Naa11, N-alpha-acetyltransferase 11 in Mus musculus [Q3UX61]

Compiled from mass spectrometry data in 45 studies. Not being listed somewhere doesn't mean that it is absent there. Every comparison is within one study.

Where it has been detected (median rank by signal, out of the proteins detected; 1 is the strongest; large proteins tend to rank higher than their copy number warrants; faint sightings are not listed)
oocytes and preimplantation embryos [#870 of 2600 (1 study)]
spermatocytes [#1700 of 7000 (1 study)]
late 1-cell embryo [#1600 of 5200 (2 studies, 910 to 2300)]
late 2-cell embryo [#1600 of 5200 (2 studies, 1100 to 2200)]
Th17 cells [#1300 of 3100 (1 study)]
round spermatids [#1800 of 6100 (2 studies, 1800 to 1900)]
oocytes [#1400 of 3600 (2 studies, 1200 to 1700)]
mIMCD-3 cells [#1700 of 4700 (1 study)]
MII oocytes [#1900 of 5200 (2 studies, 1500 to 2200)]
spinal cord stem cell cultures [#2400 of 7700 (1 study)]
BV-2 cells [#2400 of 7100 (2 studies, 780 to 4100)]
reprogrammed hepatocytes [#1800 of 3800 (1 study)]
immortalized macrophages [#1300 of 1900 (1 study)]
testis [#2300 of 5900 (5 studies, 760 to 3000)]
full-grown oocytes [#1700 of 3400 (1 study)]
blastocyst [#2800 of 5200 (2 studies, 2800 to 2900)]
embryonic stem cells [#2900 of 4700 (4 studies, 2300 to 3400)]
Hoxb8-derived macrophages [#2800 of 4300 (1 study)]
cytotoxic T cells [#3500 of 6700 (2 studies, 3200 to 3800)]
spermatogonia [#3800 of 7300 (1 study)]
CD8+ T cells [#3900 of 7100 (5 studies, 2300 to 4500)]
gastruloids [#3300 of 5000 (1 study)]
spinal cord neural stem cells [#3500 of 5400 (1 study)]
head [#3600 of 5800 (1 study)]
embryonic fibroblasts [#3900 of 6600 (4 studies, 2200 to 4700)]
small cell lung cancer cells [#3700 of 5700 (1 study)]
T cells [#4500 of 7400 (1 study)]
lymph node T cells [#4700 of 7000 (1 study)]
spleen [#5700 of 8600 (2 studies, 5400 to 5900)]

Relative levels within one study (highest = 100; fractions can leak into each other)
late 1-cell embryo 100, late 2-cell embryo 78, 4-cell embryo 77, MII oocytes 56, down to blastocyst 29

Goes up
FOXO inhibitor vs none, both with L-carnitine under mTOR inhibitor for 5 days — single pre-implantation mouse embryos — 1.7x (n=5)
ethanol vs untreated, in Bbs4 knockout cells — mouse kidney medullary (KM) cells — quantified only in Bbs4 KO EtOH (n=3)
late 1-cell embryo vs MII oocyte — mouse oocytes and preimplantation embryos — 1.8x (n=3)
postnatal day 5 vs day 2 — oocytes isolated from mouse ovaries — 1.7x (n=6)
postnatal day 15 vs day 10 — oocytes isolated from mouse ovaries — 2.4x (n=6)

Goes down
8-cell embryo vs 4-cell embryo — mouse oocytes and preimplantation embryos — 2x (n=3)
blastocyst vs full-grown oocyte — blastocysts from C57BL/6J female x PWK/PhJ male mice, cultured in vitro from 8-cell embryos vs full-grown oocytes of C57BL/6J female mice — quantified only in Full-grown oocyte (n=2)
zygotene vs leptotene spermatocytes — sorted male germ cells from mouse testis — 1.9x (n=3)
Mov10l1 conditional knockout vs littermate control — testes of adult mice — 2.7x (n=5)

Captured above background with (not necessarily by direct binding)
HRP-coated E. coli phagosome labeling vs unlabeled E. coli control — phagosome lumen proximity-labeling pull-downs from immortalized mouse bone marrow-derived macrophages — quantified only in HRP E. coli (n=3)